**PF3D7_1142700 (Methyltransferase, putative), Plasmodium falciparum**

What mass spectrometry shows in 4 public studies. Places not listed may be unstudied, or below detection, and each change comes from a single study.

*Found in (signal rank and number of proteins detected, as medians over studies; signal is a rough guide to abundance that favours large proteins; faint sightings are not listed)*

- cultured cells: #1300 of 3800 (2 studies, 1200 to 1400)
- asexual blood stage (Plasmodium falciparum with Homo sapiens): #1700 of 5900 (1 study)
- cultured cells (Plasmodium falciparum with Homo sapiens): #1600 of 2600 (1 study)
- gametocytes: #2400 of 4300 (1 study)

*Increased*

- GD1 knockout vs wild type, day 5 [Plasmodium falciparum gametocytes in cultured human red blood cells]: 1.5x (n=5)